Caenorhabditis elegans CELE_F38E9.1 PLCXc domain-containing protein

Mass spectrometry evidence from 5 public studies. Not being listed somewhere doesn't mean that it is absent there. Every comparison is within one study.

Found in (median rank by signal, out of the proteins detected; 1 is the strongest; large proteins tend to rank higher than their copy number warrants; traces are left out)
- whole organism | rank 2800 of 5200 (2 studies)

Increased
- day 15 vs day 1 of adulthood, wild type [whole adult C. elegans worms]: 3.6x (n=4)
- adult day 12 vs adult day 2, both control RNAi [whole adult Caenorhabditis elegans worms fed E. coli HT115]: 1.9x (n=5)
- metformin (100 mM) vs untreated, in wild-type worms [whole wild-type Caenorhabditis elegans worms grown on E. coli]: 1.5x (n=3)
- cisplatin (300 ug/ml, 6 h) vs untreated [1-day-old adult Caenorhabditis elegans wild-type worms]: 1.7x (n=4)
- cisplatin (300 ug/ml, 6 h) vs untreated, in sek-1 mutants [1-day-old adult Caenorhabditis elegans sek-1 mutant worms]: 1.5x (n=4)

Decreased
- daf-2(e1370) vs wild type, both at day 15 of adulthood [whole adult C. elegans worms]: 4x (n=4)